Leaf metabolite changes in tobacco with white chlorosis from cucumber mosaic virus infection

White Burley tobacco was inoculated with the M strain of cucumber mosaic virus. Leaves showing white chlorosis, a severe loss of green pigment, were compared by untargeted GC-MS with leaves from uninfected plants. The uninfected leaves were sampled at several time points during the infection.

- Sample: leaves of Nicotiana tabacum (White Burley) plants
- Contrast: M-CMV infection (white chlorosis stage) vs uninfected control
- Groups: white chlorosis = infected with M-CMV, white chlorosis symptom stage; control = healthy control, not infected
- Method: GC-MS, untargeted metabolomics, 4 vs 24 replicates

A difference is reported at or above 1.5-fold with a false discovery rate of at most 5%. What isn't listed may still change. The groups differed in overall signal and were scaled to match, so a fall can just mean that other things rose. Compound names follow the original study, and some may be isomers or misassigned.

Of 83 compounds tested, 8 were higher and 7 lower in “white chlorosis” than in “control”.

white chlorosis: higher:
Asparagine: 42×, 4/4 agree; Glutamine: 37×, 4/4 agree; Arginine: 30×, 4/4 agree; Cyanoalanine: 14×, 4/4 agree; Allantoin: 12×, 4/4 agree; Lysine: 6.5×, 4/4 agree; Serine: 4.2×, 4/4 agree; beta-Alanine: 3.4×, 4/4 agree.

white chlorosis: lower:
Cycloartenol: 10×, 4/4 agree; Citric acid: 7.6×, 4/4 agree; Citramalic acid: 6.3×, 4/4 agree; Fumaric acid: 3.6×, 4/4 agree; Dehydroascorbic acid: 3.4×, 4/4 agree; Phytol: 3.3×, 4/4 agree; Ascorbic acid: 3×, 4/4 agree.

Asparagine, glutamine and arginine increase strongly, along with allantoin and cyanoalanine. Lower levels are seen for the organic acids citrate, citramalate and fumarate, for both ascorbate and dehydroascorbate, and for phytol, the side chain of chlorophyll.